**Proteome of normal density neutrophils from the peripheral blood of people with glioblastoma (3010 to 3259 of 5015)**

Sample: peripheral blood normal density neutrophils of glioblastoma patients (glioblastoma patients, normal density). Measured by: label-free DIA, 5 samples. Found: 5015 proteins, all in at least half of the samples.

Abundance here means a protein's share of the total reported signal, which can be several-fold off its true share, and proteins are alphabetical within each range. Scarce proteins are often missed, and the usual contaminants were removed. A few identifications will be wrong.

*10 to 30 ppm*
ATP-binding cassette sub-family B member 10, mitochondrial (ABCB10); Iron-sulfur clusters transporter ABCB7, mitochondrial (ABCB7); ATP-binding cassette sub-family E member 1 (ABCE1); Alpha-actinin-2 (ACTN2); Ankyrin repeat and SAM domain-containing protein 1A (ANKS1A); E3 ubiquitin-protein ligase ARIH1 (ARIH1); Copper transport protein ATOX1 (ATOX1); Renin receptor (ATP6AP2); Probable phospholipid-transporting ATPase IIA (ATP9A); BCAS3 microtubule associated cell migration factor (BCAS3); 3-oxoacyl-[acyl-carrier-protein] reductase (CBR4); Cell cycle progression protein 1 (CCPG1); Myeloid cell surface antigen CD33 (CD33); Cell adhesion molecule CEACAM4 (CEACAM4); Centromere protein C (CENPC); Charged multivesicular body protein 1a (CHMP1A); Ceruloplasmin (CP); Casein kinase I isoform gamma-2 (CSNK1G2); C-myc promoter-binding protein (DENND4A); Dehydrogenase/reductase SDR family member 7B (DHRS7B); Pre-mRNA-splicing factor ATP-dependent RNA helicase PRP16 (DHX38); Dipeptidyl peptidase 8 (DPP8); Dual specificity protein phosphatase 23 (DUSP23); Enoyl-CoA hydratase domain-containing protein 3, mitochondrial (ECHDC3); Mitochondrial enolase superfamily member 1 (ENOSF1); F-BAR and double SH3 domains protein 1 (FCHSD1); FH1/FH2 domain-containing protein 1 (FHOD1); Acidic fibroblast growth factor intracellular-binding protein (FIBP); 3-hydroxyisobutyrate dehydrogenase, mitochondrial (HIBADH); High mobility group nucleosome-binding domain-containing protein 4 (HMGN4).
Intercellular adhesion molecule 1 (ICAM1); Integrin-linked kinase-associated serine/threonine phosphatase 2C (ILKAP); Protein MCM10 homolog (MCM10); Multiple C2 and transmembrane domain-containing protein 2 (MCTP2); Protein MIX23 (MIX23); DNA mismatch repair protein Msh6 (MSH6); Myotubularin-related protein 9 (MTMR9); SOSS complex subunit B2 (NABP1); Cysteine desulfurase (NFS1); Nucleoporin Nup37 (NUP37); PAN2-PAN3 deadenylation complex subunit PAN3 (PAN3); PEST proteolytic signal-containing nuclear protein (PCNP); Ethanolamine-phosphate cytidylyltransferase (PCYT2); Pyridoxal-dependent decarboxylase domain-containing protein 1 (PDXDC1); Protein pelota homolog (PELO); Polyhomeotic-like protein 2 (PHC2); GPI-anchor transamidase component PIGU (PIGU); Peptidyl-prolyl cis-trans isomerase-like 4 (PPIL4); DNA primase large subunit (PRIM2); Protein PRRC2A (PRRC2A); Ribokinase (RBKS); RNA-binding motif, single-stranded-interacting protein 1 (RBMS1); Protein transport protein Sec24A (SEC24A); Selenoprotein F (SELENOF); Protein adenylyltransferase SelO, mitochondrial (SELENOO); ADP/ATP translocase 3 (SLC25A6); S1 RNA-binding domain-containing protein 1 (SRBD1); Striatin-4 (STRN4); Alpha-globin transcription factor CP2 (TFCP2); Transmembrane protein 120A (TMEM120A).
Transformer-2 protein homolog alpha (TRA2A); Trafficking protein particle complex subunit 2-like protein (TRAPPC2L); UDP-glucose 6-dehydrogenase (UGDH); Protein unc-93 homolog B1 (UNC93B1); WW domain-binding protein 11 (WBP11); Zinc finger protein 787 (ZNF787).

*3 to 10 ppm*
Acetoacetyl-CoA synthetase (AACS); Mth938 domain-containing protein (AAMDC); Multidrug resistance-associated protein 1 (ABCC1); 2-aminoethanethiol dioxygenase (ADO); ATPase family gene 2 protein homolog B (AFG2B); Protein argonaute-3 (AGO3); A-kinase anchor protein 8-like (AKAP8L); Aldo-keto reductase family 1 member C1 (AKR1C1); AKT-interacting protein (AKTIP); Chitobiosyldiphosphodolichol beta-mannosyltransferase (ALG1); ADP-ribosylation factor-like protein 1 (ARL1); Activating signal cointegrator 1 complex subunit 3 (ASCC3); Asparagine synthetase [glutamine-hydrolyzing] (ASNS); Atlastin-2 (ATL2); Polyamine-transporting ATPase 13A2 (ATP13A2); ATP synthase F(1) complex subunit delta, mitochondrial (ATP5F1D); Transcriptional regulator ATRX (ATRX); Late secretory pathway protein AVL9 homolog (AVL9); Zinc-alpha-2-glycoprotein (AZGP1); B-cell receptor-associated protein 29 (BCAP29).
Pre-mRNA-splicing factor SPF27 (BCAS2); B-cell lymphoma/leukemia 10 (BCL10); Beclin-1 (BECN1); Calcium-binding and coiled-coil domain-containing protein 2 (CALCOCO2); Coiled-coil and C2 domain-containing protein 1B (CC2D1B); Cyclin-Y (CCNY); Copper chaperone for superoxide dismutase (CCS); CD2-associated protein (CD2AP); CCAAT/enhancer-binding protein alpha (CEBPA); Centrosomal protein of 170 kDa (CEP170); Choline/ethanolaminephosphotransferase 1 (CEPT1); Cilia- and flagella-associated protein 20 (CFAP20); Protein CLEC16A (CLEC16A); Chloride intracellular channel protein 4 (CLIC4); Clusterin (CLU); CCHC-type zinc finger nucleic acid binding protein (CNBP); CCR4-NOT transcription complex subunit 3 (CNOT3); Cystatin-C (CST3); Dual adapter for phosphotyrosine and 3-phosphotyrosine and 3-phosphoinositide (DAPP1); Lariat debranching enzyme (DBR1).
Probable ATP-dependent RNA helicase DDX60-like (DDX60L); Diacylglycerol O-acyltransferase 1 (DGAT1); ATP-dependent DNA/RNA helicase DHX36 (DHX36); Death-inducer obliterator 1 (DIDO1); Disks large homolog 1 (DLG1); DnaJ homolog subfamily B member 6 (DNAJB6); Dynamin-binding protein (DNMBP); Zinc finger protein ubi-d4 (DPF2); Protein C-mannosyl-transferase DPY19L1 (DPY19L1); Dynein light chain roadblock-type 1 (DYNLRB1); Eukaryotic translation initiation factor 4E type 3 (EIF4E3); Elongator complex protein 3 (ELP3); Epsin-1 (EPN1); Exosome complex component MTR3 (EXOSC6); Exosome complex component RRP45 (EXOSC9); Protein FAM162A (FAM162A); F-box/WD repeat-containing protein 2 (FBXW2); F-BAR domain only protein 1 (FCHO1); Free fatty acid receptor 2 (FFAR2); Fibrinogen alpha chain (FGA).
FHF complex subunit HOOK-interacting protein 1B (FHIP1B); Polyphosphoinositide phosphatase (FIG4); Focadhesin (FOCAD); Protein FRG1 (FRG1); Golgi to ER traffic protein 4 homolog (GET4); Glutathione hydrolase 1 proenzyme (GGT1); Histone H3.3 (H3-3A); Histidine ammonia-lyase (HAL); Histone acetyltransferase type B catalytic subunit (HAT1); Protein Hikeshi (HIKESHI); Putative heat shock protein HSP 90-beta 4 (HSP90AB4P); Isocitrate dehydrogenase [NAD] subunit alpha, mitochondrial (IDH3A); DNA-binding protein Ikaros (IKZF1); Integrator complex subunit 10 (INTS10); Integrator complex subunit 6 (INTS6); Lysine-specific histone demethylase 1A (KDM1A); Galectin-3-binding protein (LGALS3BP); Hormone-sensitive lipase (LIPE); Leucine zipper transcription factor-like protein 1 (LZTFL1); Mitotic spindle assembly checkpoint protein MAD1 (MAD1L1).
Mitogen-activated protein kinase kinase kinase 4 (MAP3K4); Target of rapamycin complex 2 subunit MAPKAP1 (MAPKAP1); Protein max (MAX); Methyl-CpG-binding domain protein 2 (MBD2); DNA replication licensing factor MCM4 (MCM4); Multiple epidermal growth factor-like domains protein 9 (MEGF9); Protein MON2 homolog (MON2); MORC family CW-type zinc finger protein 3 (MORC3); Mitochondrial pyruvate carrier 2 (MPC2); Mevalonate kinase (MVK); Nuclear receptor corepressor 1 (NCOR1); Nuclear distribution protein nudE homolog 1 (NDE1); NADH dehydrogenase [ubiquinone] 1 beta subcomplex subunit 4 (NDUFB4); NADH dehydrogenase [ubiquinone] iron-sulfur protein 8, mitochondrial (NDUFS8); Nebulin (NEB); Transcriptional repressor NF-X1 (NFX1); Protein NipSnap homolog 1 (NIPSNAP1); Neurolysin, mitochondrial (NLN); Sterol-4-alpha-carboxylate 3-dehydrogenase, decarboxylating (NSDHL); NudC domain-containing protein 2 (NUDCD2).
8-oxo-dGDP phosphatase NUDT18 (NUDT18); Acyl-coenzyme A diphosphatase NUDT19 (NUDT19); Nucleoporin p58/p45 (NUP58); Outer dense fiber protein 2 (ODF2); UDP-N-acetylglucosamine--peptide N-acetylglucosaminyltransferase 110 kDa subunit (OGT); RNA polymerase II-associated factor 1 homolog (PAF1); Protein mono-ADP-ribosyltransferase PARP12 (PARP12); Retinal rod rhodopsin-sensitive cGMP 3',5'-cyclic phosphodiesterase subunit delta (PDE6D); Proline-, glutamic acid- and leucine-rich protein 1 (PELP1); Type 1 phosphatidylinositol 4,5-bisphosphate 4-phosphatase (PIP4P1); Urokinase-type plasminogen activator (PLAU); Plasminogen (PLG); Procollagen-lysine,2-oxoglutarate 5-dioxygenase 1 (PLOD1); DNA polymerase beta (POLB); Phosphopantothenoylcysteine decarboxylase (PPCDC); Protein phosphatase inhibitor 2 (PPP1R2); Serine/threonine-protein phosphatase 2A 56 kDa regulatory subunit delta isoform (PPP2R5D); Protein arginine N-methyltransferase 2 (PRMT2); Phosphoribosyltransferase domain-containing protein 1 (PRTFDC1); Tyrosine-protein phosphatase non-receptor type 22 (PTPN22).
Pseudouridylate synthase 1 homolog (PUS1); Rab5 GDP/GTP exchange factor (RABGEF1); RNA-binding protein 3 (RBM3); RNA-binding protein 47 (RBM47); Retinol dehydrogenase 11 (RDH11); Regulator of G-protein signaling 19 (RGS19); Rho-related GTP-binding protein RhoF (RHOF); Ribonuclease H2 subunit A (RNASEH2A); Large ribosomal subunit protein eL43 (RPL37A); Small ribosomal subunit protein eS27 (RPS27); Ribosomal protein S6 kinase beta-1 (RPS6KB1); Ribosome maturation protein SBDS (SBDS); Protein strawberry notch homolog 1 (SBNO1); Selenoprotein H (SELENOH); Sphingosine-1-phosphate lyase 1 (SGPL1); NAD-dependent protein deacetylase sirtuin-2 (SIRT2); SAFB-like transcription modulator (SLTM); Structural maintenance of chromosomes protein 2 (SMC2); Serine/threonine-protein kinase SMG1 (SMG1); U1 small nuclear ribonucleoprotein C (SNRPC).
Beta-1-syntrophin (SNTB1); SNW domain-containing protein 1 (SNW1); Sorting nexin-11 (SNX11); Spatacsin (SPG11); Sequestosome-1 (SQSTM1); STARD3 N-terminal-like protein (STARD3NL); Syntaxin-12 (STX12); Syntaxin-5 (STX5); Inactive C-alpha-formylglycine-generating enzyme 2 (SUMF2); Synaptotagmin-like protein 3 (SYTL3); Transmembrane anterior posterior transformation protein 1 homolog (TAPT1); Deoxyribonuclease TATDN1 (TATDN1); Tax1-binding protein 1 (TAX1BP1); TBC1 domain family member 13 (TBC1D13); THO complex subunit 1 (THOC1); TLC domain-containing protein 4 (TLCD4); Toll-like receptor 1 (TLR1); Toll-like receptor 6 (TLR6); Transmembrane protein 104 (TMEM104); Transmembrane protein 214 (TMEM214).
Tumor necrosis factor receptor superfamily member 1A (TNFRSF1A); Torsin-1B (TOR1B); Tripartite motif-containing protein 5 (TRIM5); E3 ubiquitin-protein ligase TRIM56 (TRIM56); Thiosulfate:glutathione sulfurtransferase (TSTD1); Non-receptor tyrosine-protein kinase TYK2 (TYK2); Ubiquitin-associated domain-containing protein 1 (UBAC1); Ubiquitin-associated protein 2-like (UBAP2L); Ubiquitin-like protein 3 (UBL3); Ubiquilin-1 (UBQLN1); Uroporphyrinogen decarboxylase (UROD); Protein virilizer homolog (VIRMA); Vacuolar protein sorting-associated protein 45 (VPS45); Vitronectin (VTN); WASH complex subunit 3 (WASHC3); WD repeat-containing protein 81 (WDR81); Pre-mRNA-splicing regulator WTAP (WTAP); DNA repair protein XRCC1 (XRCC1); YTH domain-containing family protein 3 (YTHDF3); E3 SUMO-protein ligase ZBED1 (ZBED1).
Zinc finger CCCH domain-containing protein 11A (ZC3H11A); Zinc finger protein 22 (ZNF22); Zinc finger protein 638 (ZNF638); NFX1-type zinc finger-containing protein 1 (ZNFX1).